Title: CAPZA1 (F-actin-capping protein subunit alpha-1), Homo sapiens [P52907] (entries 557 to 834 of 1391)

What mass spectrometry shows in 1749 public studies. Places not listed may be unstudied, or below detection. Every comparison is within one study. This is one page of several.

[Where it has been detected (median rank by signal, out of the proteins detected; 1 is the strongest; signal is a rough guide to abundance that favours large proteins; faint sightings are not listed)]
patient-derived glioblastoma cells [rank 560 of 4100 (1 study)]
neurons [rank 660 of 5800 (1 study)]
trophoblast stem cells [rank 630 of 5200 (2 studies, 250 to 1000)]
PC-3 and PC-3M cells [rank 450 of 2600 (1 study)]
urothelial tumoroids [rank 540 of 3800 (1 study)]
glioblastoma tumor [rank 490 of 3100 (1 study)]
WM-266-4 cells [rank 440 of 2500 (1 study)]
spinal cord [rank 260 of 820 (1 study)]
cartilage chondrocytes [rank 500 of 3100 (1 study)]
A-498 cells [rank 650 of 5300 (2 studies, 340 to 960)]
RERF-LC-KJ cells [rank 510 of 3300 (1 study)]
Ewing sarcoma xenograft tumors (Homo sapiens with Mus musculus) [rank 670 of 5600 (1 study)]
T2 cells [rank 610 of 4700 (1 study)]
colon mucosa [rank 550 of 3700 (4 studies, 320 to 720)]
Huh7 cells (Homo sapiens with Severe acute respiratory syndrome coronavirus 2) [rank 690 of 5900 (2 studies, 490 to 900)]
T-ALL cells [rank 630 of 4800 (2 studies, 470 to 790)]
COR-L24 cells [rank 840 of 8500 (1 study)]
UPMD2 cells [rank 510 of 3200 (1 study)]
LM2 cells [rank 790 of 7400 (1 study)]
prostate cancer organoids [rank 770 of 7100 (1 study)]
Burkitt lymphoma tumor [rank 640 of 4900 (1 study)]
MO3.13 cells [rank 400 of 1800 (4 studies, 250 to 850)]
BT12 cells [rank 450 of 2400 (1 study)]
outer foreskin [rank 230 of 600 (1 study)]
CA1 region of hippocampus [rank 680 of 5300 (1 study)]
SUIT-2 cells [rank 440 of 2300 (2 studies, 390 to 500)]
WM989-A6-G3 cells [rank 160 of 280 (1 study)]
triple-negative breast cancer cells [rank 440 of 2300 (1 study)]
HSMM-C3 cells [rank 600 of 4100 (1 study)]
U251 cells [rank 690 of 5400 (3 studies, 260 to 980)]
perirhinal cortex [rank 660 of 4900 (1 study)]
C3A cells [rank 550 of 3400 (1 study)]
amnion [rank 430 of 2100 (1 study)]
dermal interstitial fluid [rank 340 of 1300 (1 study)]
C-28/I2 cells [rank 580 of 3800 (1 study)]
NUGC cells [rank 450 of 2200 (1 study)]
entorhinal cortex [rank 660 of 4800 (1 study)]
lateral ganglionic eminence [rank 260 of 770 (1 study)]
N/TERT-1 keratinocytes [rank 780 of 6900 (1 study)]
HFE cells [rank 390 of 1700 (1 study)]
skin [rank 400 of 1800 (15 studies, middle half 290 to 500)]
medulloblastoma [rank 830 of 7700 (2 studies, 480 to 1200)]
seminal plasma [rank 270 of 780 (1 study)]
MCF7-TR cells [rank 340 of 1300 (1 study)]
SK-N-BE(2) cells (Homo sapiens with Human alphaherpesvirus 3) [rank 720 of 5600 (1 study)]
HCC827 cells [rank 640 of 4500 (2 studies, 530 to 750)]
MNT-1 cells [rank 730 of 5800 (2 studies, 430 to 1000)]
occipital cortex [rank 590 of 3800 (1 study)]
U1 cells (Homo sapiens with Human immunodeficiency virus 1) [rank 770 of 6400 (1 study)]
foreskin fibroblasts [rank 530 of 3000 (3 studies, 510 to 760)]
glioblastoma stem cells [rank 520 of 2900 (2 studies, 480 to 560)]
dorsal subventricular zone [rank 270 of 770 (1 study)]
293T cells [rank 710 of 5400 (2 studies, 630 to 780)]
DKFZ-BT66 cells [rank 730 of 5700 (1 study)]
duodenum [rank 350 of 1300 (2 studies, 330 to 380)]
B-ALL cells [rank 410 of 1800 (1 study)]
prostate tumor xenograft [rank 380 of 1500 (1 study)]
HEK293A cells [rank 650 of 4400 (1 study)]
fibroblasts (Homo sapiens with human cytomegalovirus) [rank 800 of 6600 (1 study)]
iPSC-derived podocytes [rank 570 of 3400 (1 study)]
cervix [rank 210 of 460 (1 study)]
cerebellar white matter [rank 290 of 890 (1 study)]
neuroblastoma cells [rank 390 of 1600 (3 studies, 380 to 400)]
glomeruli [rank 340 of 1200 (4 studies, 140 to 600)]
retinal pigment epithelium [rank 830 of 7100 (1 study)]
HFE145 cells [rank 480 of 2400 (1 study)]
lymphoblastoid cells [rank 590 of 3600 (2 studies, 420 to 770)]
HFFF-TERT fibroblasts (Homo sapiens with Vaccinia virus) [rank 820 of 6900 (2 studies, 650 to 1000)]
cortical organoids [rank 690 of 4800 (5 studies, 250 to 1900)]
liver [rank 680 of 4700 (21 studies, middle half 610 to 840)]
OE19 cells [rank 570 of 3200 (1 study)]
HFFF-TERT fibroblasts [rank 830 of 6900 (2 studies, 670 to 990)]
melanoma tumor [rank 520 of 2700 (1 study)]
hepatocyte-like cells [rank 580 of 3300 (1 study)]
gastric tumor tissue immune cells [rank 410 of 1600 (1 study)]
fibroblastic foci [rank 450 of 2000 (2 studies, 370 to 530)]
embryonic stem cells [rank 850 of 7100 (6 studies, 460 to 1300)]
surgical drain fluid [rank 420 of 1700 (1 study)]
cortical neurons [rank 470 of 2200 (1 study)]
bronchoalveolar lavage fluid (Homo sapiens with Severe acute respiratory syndrome coronavirus 2) [rank 270 of 720 (1 study)]
stem cell-derived cardiomyocyte aggregates [rank 640 of 4000 (1 study)]
A549-hACE2 cells (Homo sapiens with Severe acute respiratory syndrome coronavirus 2) [rank 840 of 6700 (1 study)]
bile duct [rank 540 of 2800 (2 studies, 450 to 630)]
astrocytes [rank 650 of 4000 (3 studies, 490 to 840)]
intrahepatic cholangiocarcinoma cell lines [rank 530 of 2700 (1 study)]
endothelial cells [rank 680 of 4300 (1 study)]
skin epidermis [rank 160 of 240 (1 study)]
terminal ileum [rank 410 of 1500 (1 study)]
Huh7 xenograft tumor (Homo sapiens with Mus musculus) [rank 690 of 4400 (1 study)]
subcutaneous adipose tissue [rank 580 of 3100 (4 studies, 200 to 2300)]
pancreatic cancer cell lines [rank 620 of 3500 (1 study)]
Flp-In T-REx 293 cells [rank 950 of 8300 (1 study)]
OMM2.3 cells [rank 600 of 3300 (1 study)]
brain microvascular endothelial cells [rank 730 of 4900 (5 studies, 190 to 970)]
AMO-1 cells [rank 660 of 3900 (2 studies, 640 to 680)]
hESC-derived organoids [rank 900 of 7200 (1 study)]
alveoli [rank 400 of 1400 (1 study)]
bone marrow mesenchymal stem cells [rank 670 of 4000 (3 studies, 370 to 2400)]
bone marrow stromal stem cells [rank 650 of 3700 (1 study)]
cardiac microtissue [rank 620 of 3300 (1 study)]
intestinal epithelial cell monolayers [rank 800 of 5500 (1 study)]
JJN-3 cells [rank 990 of 8400 (1 study)]
A549-hACE2 cells [rank 880 of 6700 (1 study)]
1411H cells [rank 500 of 2100 (1 study)]
PL45 cells [rank 540 of 2500 (1 study)]
medial ganglionic eminence [rank 300 of 760 (1 study)]
SiHa cells [rank 420 of 1400 (1 study)]
iPSC-derived skeletal muscle cells [rank 380 of 1200 (1 study)]
red blood cells [rank 260 of 550 (7 studies, 200 to 380)]
A549 cells (Homo sapiens with Influenza B virus) [rank 810 of 5300 (1 study)]
striatum [rank 320 of 840 (1 study)]
intervertebral disc (Homo sapiens with Mycobacterium tuberculosis) [rank 410 of 1400 (1 study)]
H1792 cells [rank 600 of 2900 (1 study)]
SeAx cells [rank 660 of 3500 (1 study)]
92-1 cells [rank 600 of 2900 (1 study)]
vertebra bone marrow [rank 820 of 5400 (1 study)]
ES-2 cells [rank 780 of 4800 (1 study)]
A549 cells (Homo sapiens with Simian adenovirus Y25 with Severe acute respiratory syndrome coronavirus 2) [rank 900 of 6400 (1 study)]
Huh1 cells [rank 860 of 5900 (2 studies, 400 to 1300)]
tumor [rank 890 of 6200 (1 study)]
bone marrow reticulocytes [rank 470 of 1700 (1 study)]
RT-112 cells [rank 570 of 2600 (2 studies, 260 to 890)]
iPSC-derived dopaminergic neurons [rank 1100 of 8800 (1 study)]
brain [rank 780 of 4700 (5 studies, 290 to 1600)]
drain fluid [rank 440 of 1500 (1 study)]
femoral artery [rank 700 of 3600 (1 study)]
type 2 skeletal muscle fibers [rank 500 of 1900 (1 study)]
decidua [rank 500 of 1900 (1 study)]
imBMEP-A cells [rank 680 of 3500 (1 study)]
nasal secretions [rank 430 of 1400 (1 study)]
motor cortex [rank 640 of 3000 (1 study)]
iPS cells [rank 670 of 3400 (5 studies, 240 to 850)]
2102Ep cells [rank 660 of 3200 (1 study)]
TT cells [rank 1000 of 8100 (1 study)]
semen [rank 420 of 1300 (2 studies, 370 to 460)]
chorionic villi [rank 390 of 1100 (2 studies, 280 to 510)]
pancreas [rank 700 of 3600 (6 studies, 340 to 1300)]
glomerulus [rank 500 of 1800 (5 studies, 350 to 620)]
UMRC-2 cells [rank 570 of 2400 (1 study)]
low-grade serous ovarian carcinoma cell lines [rank 870 of 5500 (1 study)]
olfactory mucosa [rank 680 of 3300 (1 study)]
pancreatic ductal adenocarcinoma cells [rank 450 of 1400 (1 study)]
OVSAHO cells [rank 830 of 5000 (1 study)]
inner limiting membrane [rank 310 of 670 (1 study)]
LN-229 cells [rank 530 of 2000 (2 studies, 390 to 660)]
primary hepatocytes [rank 840 of 4900 (3 studies, 520 to 840)]
gingival epithelial cells [rank 400 of 1100 (1 study)]
infected red blood cells (Plasmodium falciparum with Homo sapiens) [rank 520 of 1900 (1 study)]
SK-BR-3 cells [rank 890 of 5600 (3 studies, 670 to 1100)]
sperm [rank 690 of 3300 (8 studies, middle half 610 to 1000)]
A549 cells (Homo sapiens with Severe acute respiratory syndrome coronavirus 2) [rank 760 of 4100 (4 studies, 400 to 1100)]
NCI-H23 cells [rank 880 of 5400 (2 studies, 61 to 1700)]
3D intestinal model [rank 400 of 1100 (1 study)]
Hs 578T cells [rank 910 of 5600 (2 studies, 770 to 1100)]
H292 cells [rank 500 of 1700 (1 study)]
adrenal medulla [rank 600 of 2400 (1 study)]
pericytes [rank 990 of 6500 (1 study)]
valve interstitial cells [rank 1100 of 7600 (1 study)]
coronary artery [rank 370 of 880 (1 study)]
dorsolateral prefrontal cortex [rank 670 of 2800 (1 study)]
neural retina [rank 360 of 810 (1 study)]
iPSC-derived cardioids [rank 850 of 4600 (1 study)]
maternal-fetal contact region [rank 440 of 1200 (1 study)]
RH36 cells [rank 830 of 4300 (1 study)]
skeletal muscle [rank 640 of 2600 (12 studies, middle half 310 to 1200)]
BPH1 cells [rank 500 of 1600 (1 study)]
MEL202 R625G-DEG cells [rank 1100 of 7900 (1 study)]
A549 cells (Homo sapiens with Human adenovirus C serotype 5) [rank 960 of 5600 (1 study)]
white matter [rank 710 of 3100 (4 studies, 190 to 910)]
subplate [rank 370 of 830 (1 study)]
premotor cortex [rank 780 of 3700 (1 study)]
fibroblasts (Homo sapiens with Human betaherpesvirus 5) [rank 1100 of 6900 (1 study)]
QH cells [rank 770 of 3500 (1 study)]
blood [rank 400 of 950 (3 studies, 360 to 600)]
BT-549 cells [rank 990 of 5900 (4 studies, 430 to 1200)]
breast milk [rank 280 of 460 (1 study)]
soleus muscle [rank 890 of 4700 (2 studies, 570 to 1200)]
KM12L4a cells [rank 980 of 5600 (1 study)]
Huh-7 Lunet cells [rank 680 of 2700 (1 study)]
lens [rank 390 of 880 (2 studies, 280 to 500)]
KM12 cells [rank 970 of 5500 (2 studies, 450 to 1500)]
ileal surface epithelium [rank 430 of 1100 (1 study)]
HFFF2 cells [rank 1100 of 6700 (1 study)]
nasal epithelium ALI culture [rank 870 of 4300 (1 study)]
medulloblastoma tumor [rank 1200 of 8300 (1 study)]
thyroid [rank 590 of 1900 (3 studies, 480 to 660)]
astrocytes (Homo sapiens with Severe acute respiratory syndrome coronavirus 2) [rank 1000 of 5600 (1 study)]
reticulocytes [rank 460 of 1200 (1 study)]
3D intestinal model (Homo sapiens with Entamoeba histolytica) [rank 470 of 1200 (1 study)]
embryo [rank 460 of 1200 (1 study)]
NCI-H1568 cells [rank 1100 of 7200 (1 study)]
astrocytes (Homo sapiens with Human immunodeficiency virus 1 with Severe acute respiratory syndrome coronavirus 2) [rank 1000 of 5600 (1 study)]
adipocytes [rank 820 of 3700 (2 studies, 620 to 1000)]
dental pulp [rank 400 of 870 (1 study)]
MCF7 and T47D cells [rank 1200 of 7400 (1 study)]
LNCaP-abl cells [rank 580 of 1900 (1 study)]
colon submucosa/wall [rank 740 of 3000 (1 study)]
small airway [rank 690 of 2600 (1 study)]
myospheres [rank 670 of 2500 (1 study)]
LGG275 astrocytoma cells [rank 990 of 5300 (1 study)]
wound fluid [rank 380 of 750 (1 study)]
hippocampus [rank 890 of 4100 (4 studies, 670 to 1200)]
CaOV3 cells [rank 980 of 5000 (1 study)]
HLE-B3 cells [rank 940 of 4600 (1 study)]
H1975 cells [rank 760 of 3000 (1 study)]
uterosacral ligament [rank 410 of 870 (1 study)]
BxPC-3 cells [rank 800 of 3300 (3 studies, 310 to 810)]
RD cells (Homo sapiens with Enterovirus A71) [rank 710 of 2600 (1 study)]
LN-18 cells [rank 660 of 2300 (1 study)]
buccal epithelial cells [rank 290 of 440 (1 study)]
nasal epithelium ALI culture (Homo sapiens with Severe acute respiratory syndrome coronavirus 2) [rank 920 of 4300 (1 study)]
pelvis bone marrow [rank 1000 of 5500 (1 study)]
pericytes (Homo sapiens with Human immunodeficiency virus 1 with Severe acute respiratory syndrome coronavirus 2) [rank 1100 of 6500 (1 study)]
1BR3-hTERT cells [rank 1200 of 7400 (1 study)]
pericytes (Homo sapiens with Severe acute respiratory syndrome coronavirus 2) [rank 1100 of 6500 (1 study)]
paraganglioma [rank 830 of 3500 (1 study)]
EBC-1 cells [rank 1000 of 5000 (2 studies, 790 to 1200)]
temporal lobe [rank 870 of 3800 (1 study)]
outer annulus fibrosus [rank 550 of 1500 (1 study)]
olfactory bulb [rank 780 of 3000 (2 studies, 760 to 810)]
synovial fibroblasts [rank 660 of 2200 (3 studies, 180 to 670)]
mature scar [rank 540 of 1400 (1 study)]
SW480 and SW620 cells [rank 860 of 3700 (1 study)]
cerebellar cortex [rank 480 of 1100 (2 studies, 250 to 710)]
bone marrow-derived mesenchymal stromal cells [rank 370 of 650 (1 study)]
abdominal aorta [rank 350 of 600 (1 study)]
HaCaT cells (Homo sapiens with Human alphaherpesvirus 1) [rank 1100 of 5800 (1 study)]
H1944 cells [rank 760 of 2700 (1 study)]
sensorimotor cortex [rank 830 of 3200 (1 study)]
amygdala [rank 610 of 1700 (1 study)]
lymph node perfusate [rank 560 of 1500 (1 study)]
cerebellum [rank 900 of 3700 (5 studies, 320 to 1800)]
bile [rank 660 of 2000 (2 studies, 500 to 820)]
C-33 A cells [rank 550 of 1400 (1 study)]
H460 cells [rank 1000 of 4800 (2 studies, 690 to 1400)]
cultured adipocytes [rank 1200 of 6000 (1 study)]
IGROV1 cells [rank 1100 of 5200 (1 study)]
RC-K8 cells [rank 1300 of 7800 (1 study)]
liver spheroids [rank 910 of 3700 (2 studies, 880 to 940)]
SNU-C5 cells (Homo sapiens with Escherichia coli) [rank 1400 of 9100 (1 study)]
neuroepithelial stem cells [rank 850 of 3200 (1 study)]
middle temporal gyrus [rank 860 of 3200 (1 study)]
MDA-MB-435 cells [rank 680 of 2000 (1 study)]
adipose tissue mast cells [rank 820 of 3000 (1 study)]
Caco-2 cells [rank 1000 of 4500 (7 studies, 250 to 1500)]
high-grade glioma [rank 900 of 3500 (2 studies, 830 to 960)]
cerebral cortex [rank 1000 of 4600 (6 studies, 370 to 1300)]
skull bone marrow [rank 1000 of 4300 (1 study)]
Caco-2 cells (Homo sapiens with Severe acute respiratory syndrome coronavirus 2) [rank 1100 of 5100 (4 studies, 960 to 1300)]
HEK293T cells (Homo sapiens with Severe acute respiratory syndrome coronavirus 2) [rank 1100 of 5200 (1 study)]
lung alveoli [rank 640 of 1700 (1 study)]
SUIT-2.028 cells [rank 650 of 1700 (1 study)]
testis [rank 970 of 3900 (2 studies, 610 to 1300)]
heart [rank 820 of 2800 (5 studies, 400 to 1500)]
frontal cortex [rank 950 of 3700 (5 studies, 440 to 1500)]
NIH:OVCAR-3 cells [rank 1100 of 4900 (1 study)]
right atrial appendage [rank 990 of 3900 (1 study)]
left atrial appendage [rank 740 of 2200 (1 study)]
kidney [rank 860 of 3000 (9 studies, middle half 710 to 1000)]
SNU-C5 cells [rank 1400 of 8000 (1 study)]
iPSC-derived retinal pigment epithelium [rank 1400 of 7600 (1 study)]
endometrial organoids [rank 520 of 1100 (1 study)]
exocrine pancreas parenchyma [rank 790 of 2500 (1 study)]
bone marrow plasma cells [rank 1100 of 4900 (2 studies, 750 to 1500)]
IMR-32 cells [rank 920 of 3200 (1 study)]
kidney cortex [rank 920 of 3100 (3 studies, 110 to 2000)]
iris [rank 860 of 2800 (1 study)]
differentiated SH-SY5Y cells [rank 600 of 1300 (1 study)]
intracellular in epithelial cells (Pseudomonas aeruginosa with Homo sapiens) [rank 1100 of 4200 (1 study)]
breast lobules [rank 500 of 900 (1 study)]
carotid atherosclerotic plaque [rank 920 of 3000 (2 studies, 410 to 1400)]
craniopharyngioma [rank 1000 of 3600 (1 study)]
follicular fluid [rank 530 of 980 (1 study)]
left ventricle [rank 1200 of 5000 (5 studies, 640 to 2500)]
NUGC-4 cells [rank 820 of 2300 (1 study)]
ovarian carcinoma [rank 1100 of 4400 (1 study)]
meninges [rank 890 of 2800 (2 studies, 550 to 1200)]
iPSC-derived neural cells [rank 1600 of 8300 (1 study)]